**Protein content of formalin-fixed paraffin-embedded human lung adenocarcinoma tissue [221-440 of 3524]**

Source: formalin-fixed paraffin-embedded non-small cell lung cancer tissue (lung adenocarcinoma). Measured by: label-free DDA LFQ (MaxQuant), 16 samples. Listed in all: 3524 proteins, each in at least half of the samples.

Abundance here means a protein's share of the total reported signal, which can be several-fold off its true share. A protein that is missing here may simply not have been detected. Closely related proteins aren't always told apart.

221. PHB2, Prohibitin-2; 0.076%
222. FBN1, Fibrillin-1; 0.075%
223. PARK7, Parkinson disease protein 7; 0.075%
224. AKR1C1, Aldo-keto reductase family 1 member C1; 0.074%
225. PTBP1, Polypyrimidine tract-binding protein 1; 0.074%
226. EEF1D, Elongation factor 1-delta; 0.074%
227. RPL13, Large ribosomal subunit protein eL13; 0.074%
228. PRELP, Prolargin; 0.073%
229. RPS9, Small ribosomal subunit protein uS4; 0.073%
230. XRCC5, X-ray repair cross-complementing protein 5; 0.073%
231. CBR1, Carbonyl reductase [NADPH] 1; 0.071%
232. MYH14, Myosin-14; 0.071%
233. SND1, Staphylococcal nuclease domain-containing protein 1; 0.071%
234. CKAP4, Cytoskeleton-associated protein 4; 0.07%
235. APOB, Apolipoprotein B-100; 0.07%
236. COL14A1, Collagen alpha-1(XIV) chain; 0.069%
237. LGALS3, Galectin-3; 0.069%
238. G6PD, Glucose-6-phosphate 1-dehydrogenase; 0.068%
239. CS, Citrate synthase, mitochondrial; 0.068%
240. SFTPA2, Pulmonary surfactant-associated protein A2; 0.068%
241. HLA-A, HLA class I histocompatibility antigen, A alpha chain; 0.068%
242. PSME1, Proteasome activator complex subunit 1; 0.068%
243. MPO, Myeloperoxidase; 0.067%
244. IDH2, Isocitrate dehydrogenase [NADP], mitochondrial; 0.067%
245. PRDX5, Peroxiredoxin-5, mitochondrial; 0.067%
246. RPL7A, Large ribosomal subunit protein eL8; 0.067%
247. RPLP2, Large ribosomal subunit protein P2; 0.066%
248. PEBP1, Phosphatidylethanolamine-binding protein 1; 0.066%
249. SOD1, Superoxide dismutase [Cu-Zn]; 0.066%
250. CAPZB, F-actin-capping protein subunit beta; 0.065%
251. ACO2, Aconitate hydratase, mitochondrial; 0.065%
252. RPS7, Small ribosomal subunit protein eS7; 0.065%
253. DPYSL3, Dihydropyrimidinase-related protein 3; 0.065%
254. UGDH, UDP-glucose 6-dehydrogenase; 0.064%
255. S100A4, Protein S100-A4; 0.064%
256. HMGB1/HMGB1P1, High mobility group protein B1; 0.064%
257. PHB1, Prohibitin 1; 0.064%
258. B2M, Beta-2-microglobulin; 0.064%
259. ATP1A1, Sodium/potassium-transporting ATPase subunit alpha-1; 0.064%
260. HYOU1, Hypoxia up-regulated protein 1; 0.064%
261. RPS2, Small ribosomal subunit protein uS5; 0.064%
262. GLUD1/GLUD2, Glutamate dehydrogenase 1, mitochondrial; 0.064%
263. H1-0, Histone H1.0; 0.063%
264. TTR, Transthyretin; 0.063%
265. PYGB, Glycogen phosphorylase, brain form; 0.063%
266. HNRNPL, Heterogeneous nuclear ribonucleoprotein L; 0.063%
267. TXNDC5, Thioredoxin domain-containing protein 5; 0.062%
268. IGKV3-20, Immunoglobulin kappa variable 3-20; 0.062%
269. COPA, Coatomer subunit alpha; 0.062%
270. CTSB, Cathepsin B; 0.062%
271. ARPC4, Actin-related protein 2/3 complex subunit 4; 0.061%
272. PLS3, Plastin-3; 0.061%
273. TNC, Tenascin; 0.061%
274. BGN, Biglycan; 0.06%
275. HADHB, Trifunctional enzyme subunit beta, mitochondrial; 0.06%
276. ASAH1, Acid ceramidase; 0.06%
277. CCT8, T-complex protein 1 subunit theta; 0.06%
278. FBP1, Fructose-1,6-bisphosphatase 1; 0.06%
279. TPSAB1/TPSB2, Tryptase alpha/beta-1; 0.06%
280. LGALS3BP, Galectin-3-binding protein; 0.059%
281. RALGAPA2, Ral GTPase-activating protein subunit alpha-2; 0.059%, found in 14 of 16
282. PPP2R1A, Serine/threonine-protein phosphatase 2A 65 kDa regulatory subunit A alpha isoform; 0.059%
283. STIP1, Stress-induced-phosphoprotein 1; 0.059%
284. ILF3, Interleukin enhancer-binding factor 3; 0.059%
285. LMNB2, Lamin-B2; 0.059%
286. MACROH2A1, Core histone macro-H2A.1; 0.059%
287. EPHX1, Epoxide hydrolase 1; 0.059%
288. HLA-DRA, HLA class II histocompatibility antigen, DR alpha chain; 0.059%
289. SLC4A1, Band 3 anion transport protein; 0.058%
290. PABPC1/PABPC3, Polyadenylate-binding protein 1; 0.058%
291. EHD2, EH domain-containing protein 2; 0.058%
292. ARPC2, Actin-related protein 2/3 complex subunit 2; 0.058%
293. RPL18, Large ribosomal subunit protein eL18; 0.057%
294. RPL5, Large ribosomal subunit protein uL18; 0.057%
295. PPA1, Inorganic pyrophosphatase; 0.057%
296. CCT2, T-complex protein 1 subunit beta; 0.057%
297. LYZ, Lysozyme C; 0.056%
298. IGHG2, Immunoglobulin heavy constant gamma 2; 0.056%
299. RPN2, Dolichyl-diphosphooligosaccharide--protein glycosyltransferase subunit 2; 0.056%
300. DCN, Decorin; 0.055%
301. CAVIN1, Caveolae-associated protein 1; 0.055%
302. MATR3, Matrin-3; 0.055%
303. HSPE1, 10 kDa heat shock protein, mitochondrial; 0.055%
304. IGHG3, Immunoglobulin heavy constant gamma 3; 0.055%
305. ACTR2, Actin-related protein 2; 0.054%
306. RAB1A, Ras-related protein Rab-1A; 0.054%
307. CAND1, Cullin-associated NEDD8-dissociated protein 1; 0.054%
308. ANXA3, Annexin A3; 0.053%
309. UQCRC2, Cytochrome b-c1 complex subunit 2, mitochondrial; 0.053%
310. KPNB1, Importin subunit beta-1; 0.053%
311. SFTPB, Pulmonary surfactant-associated protein B; 0.053%
312. CCT3, T-complex protein 1 subunit gamma; 0.053%
313. HNRNPD, Heterogeneous nuclear ribonucleoprotein D0; 0.052%
314. GC, Vitamin D-binding protein; 0.052%
315. PGM1, Phosphoglucomutase-1; 0.052%
316. MAP4, Microtubule-associated protein 4; 0.052%
317. SAMHD1, Deoxynucleoside triphosphate triphosphohydrolase SAMHD1; 0.052%
318. RPS19, Small ribosomal subunit protein eS19; 0.052%
319. EIF5A/EIF5AL1, Eukaryotic translation initiation factor 5A-1; 0.052%
320. RPS14, Small ribosomal subunit protein uS11; 0.052%
321. TCP1, T-complex protein 1 subunit alpha; 0.052%
322. ARHGDIA, Rho GDP-dissociation inhibitor 1; 0.051%
323. HK1, Hexokinase-1; 0.051%
324. GCN1, Stalled ribosome sensor GCN1; 0.051%
325. COPG1, Coatomer subunit gamma-1; 0.051%
326. TGFBI, Transforming growth factor-beta-induced protein ig-h3; 0.05%
327. ARF4, ADP-ribosylation factor 4; 0.05%
328. NAPSA, Napsin-A; 0.05%
329. CCT6A, T-complex protein 1 subunit zeta; 0.05%
330. H2AX/H2AC1, Histone H2AX; 0.05%
331. OGN, Mimecan; 0.05%
332. ITIH2, Inter-alpha-trypsin inhibitor heavy chain H2; 0.049%
333. SFN, 14-3-3 protein sigma; 0.049%
334. CSE1L, Exportin-2; 0.049%
335. RPL23, Large ribosomal subunit protein uL14; 0.049%
336. RPL15, Large ribosomal subunit protein eL15; 0.049%
337. ARHGDIB, Rho GDP-dissociation inhibitor 2; 0.049%
338. ACTA2, Actin, aortic smooth muscle; 0.049%, found in 15 of 16
339. CSRP1, Cysteine and glycine-rich protein 1; 0.048%
340. NUMA1, Nuclear mitotic apparatus protein 1; 0.048%
341. CES1, Liver carboxylesterase 1; 0.048%
342. MDH1, Malate dehydrogenase, cytoplasmic; 0.048%
343. DDX5, Probable ATP-dependent RNA helicase DDX5; 0.048%
344. STAT1, Signal transducer and activator of transcription 1-alpha/beta; 0.048%
345. CAPNS1, Calpain small subunit 1; 0.048%
346. DDX39B, Spliceosome RNA helicase DDX39B; 0.048%
347. APOA4, Apolipoprotein A-IV; 0.047%
348. STOM, Stomatin; 0.047%
349. MYOF, Myoferlin; 0.047%
350. PRKCSH, Glucosidase 2 subunit beta; 0.047%
351. HSD17B10, 3-hydroxyacyl-CoA dehydrogenase type-2; 0.047%
352. YWHAQ, 14-3-3 protein theta; 0.047%
353. DSP, Desmoplakin; 0.046%
354. PDCD6IP, Programmed cell death 6-interacting protein; 0.046%
355. CCT4, T-complex protein 1 subunit delta; 0.046%
356. F13A1, Coagulation factor XIII A chain; 0.046%
357. CAPZA1, F-actin-capping protein subunit alpha-1; 0.046%
358. VDAC1, Non-selective voltage-gated ion channel VDAC1; 0.045%
359. RACK1, Small ribosomal subunit protein RACK1; 0.045%
360. POTEE, POTE ankyrin domain family member E; 0.045%
361. ACAT1, Acetyl-CoA acetyltransferase, mitochondrial; 0.045%
362. RBMX, RNA-binding motif protein, X chromosome; 0.045%
363. PFKL, ATP-dependent 6-phosphofructokinase, liver type; 0.045%
364. RPS11, Small ribosomal subunit protein uS17; 0.045%
365. VAPA, Vesicle-associated membrane protein-associated protein A; 0.045%
366. MYO1C, Unconventional myosin-Ic; 0.045%
367. CYB5R3, NADH-cytochrome b5 reductase 3; 0.044%
368. PRDX3, Thioredoxin-dependent peroxide reductase, mitochondrial; 0.044%
369. VAT1, Synaptic vesicle membrane protein VAT-1 homolog; 0.044%
370. RPL8, Large ribosomal subunit protein uL2; 0.044%
371. HDLBP, Vigilin; 0.044%
372. ARF1/ARF3, ADP-ribosylation factor 1; 0.044%
373. CTNNA1, Catenin alpha-1; 0.044%
374. LRPPRC, Leucine-rich PPR motif-containing protein, mitochondrial; 0.044%
375. SPTB, Spectrin beta chain, erythrocytic; 0.043%
376. AKR1A1, Aldo-keto reductase family 1 member A1; 0.043%
377. CEACAM6, Cell adhesion molecule CEACAM6; 0.043%
378. PSME2, Proteasome activator complex subunit 2; 0.043%
379. UGP2, UTP--glucose-1-phosphate uridylyltransferase; 0.042%
380. HLA-DRB1, HLA class II histocompatibility antigen, DRB1 beta chain; 0.042%
381. ACADVL, Very long-chain specific acyl-CoA dehydrogenase, mitochondrial; 0.042%
382. CYB5A, Cytochrome b5; 0.042%
383. PA2G4, Proliferation-associated protein 2G4; 0.042%
384. HNRNPR, Heterogeneous nuclear ribonucleoprotein R; 0.042%
385. APOE, Apolipoprotein E; 0.041%
386. ATIC, Bifunctional purine biosynthesis protein ATIC; 0.041%
387. GNB2, Guanine nucleotide-binding protein G(I)/G(S)/G(T) subunit beta-2; 0.041%
388. EPRS1, Bifunctional glutamate/proline--tRNA ligase; 0.041%
389. RPS23, Small ribosomal subunit protein uS12; 0.041%
390. CTSG, Cathepsin G; 0.041%
391. RAB11B, Ras-related protein Rab-11B; 0.041%
392. RPS8, Small ribosomal subunit protein eS8; 0.041%
393. NPEPPS, Puromycin-sensitive aminopeptidase; 0.04%
394. RPL26, Large ribosomal subunit protein uL24; 0.04%
395. TPP1, Tripeptidyl-peptidase 1; 0.04%
396. RPL12, Large ribosomal subunit protein uL11; 0.04%
397. CCT5, T-complex protein 1 subunit epsilon; 0.04%
398. RPS5, Small ribosomal subunit protein uS7; 0.04%
399. KRT1, Keratin, type II cytoskeletal 1; 0.04%
400. AOC3, Amine oxidase [copper-containing] 3; 0.04%
401. SERPINC1, Antithrombin-III; 0.04%
402. VARS1, Valine--tRNA ligase; 0.04%
403. RPS16, Small ribosomal subunit protein uS9; 0.04%
404. SLC25A3, Solute carrier family 25 member 3; 0.04%
405. SEPTIN2, Septin-2; 0.04%
406. LMAN1, Protein ERGIC-53; 0.04%
407. SEPTIN7, Septin-7; 0.039%
408. TPM2, Beta tropomyosin isoform; 0.039%
409. PSMD2, 26S proteasome non-ATPase regulatory subunit 2; 0.039%
410. POTEKP, Putative beta-actin-like protein 3; 0.039%, found in 15 of 16
411. DDX3X, ATP-dependent RNA helicase DDX3X; 0.039%
412. SQOR, Sulfide:quinone oxidoreductase, mitochondrial; 0.039%
413. H3-3A/H3-5, Histone H3.3; 0.039%
414. YWHAH, 14-3-3 protein eta; 0.038%
415. TXNRD1, Thioredoxin reductase 1, cytoplasmic; 0.038%
416. RPL28, Large ribosomal subunit protein eL28; 0.038%
417. COPB1, Coatomer subunit beta; 0.038%
418. RPL23A, Large ribosomal subunit protein uL23; 0.038%
419. ANXA11, Annexin A11; 0.038%
420. RPS20, Small ribosomal subunit protein uS10; 0.038%
421. ATP2A2, Sarcoplasmic/endoplasmic reticulum calcium ATPase 2; 0.038%
422. AHCY, Adenosylhomocysteinase; 0.038%
423. RPS6, Small ribosomal subunit protein eS6; 0.038%
424. RPS13, Small ribosomal subunit protein uS15; 0.038%
425. H2AZ2/H2AZ1, Histone H2A.V; 0.037%
426. RPS25, Small ribosomal subunit protein eS25; 0.037%
427. CA2, Carbonic anhydrase 2; 0.037%
428. GNAI2, Guanine nucleotide-binding protein G(i) subunit alpha-2; 0.037%
429. GSTO1, Glutathione S-transferase omega-1; 0.037%
430. PSMA1, Proteasome subunit alpha type-1; 0.037%
431. ECH1, Delta(3,5)-Delta(2,4)-dienoyl-CoA isomerase, mitochondrial; 0.037%
432. CTTN, Src substrate cortactin; 0.037%
433. ACLY, ATP-citrate synthase; 0.037%
434. HP1BP3, Heterochromatin protein 1-binding protein 3; 0.036%
435. AP2B1, AP-2 complex subunit beta; 0.036%
436. DNAJA1, DnaJ homolog subfamily A member 1; 0.036%
437. ATP6V1A, V-type proton ATPase catalytic subunit A; 0.036%
438. ARHGAP1, Rho GTPase-activating protein 1; 0.036%
439. DSTN, Destrin; 0.036%
440. CCT7, T-complex protein 1 subunit eta; 0.036%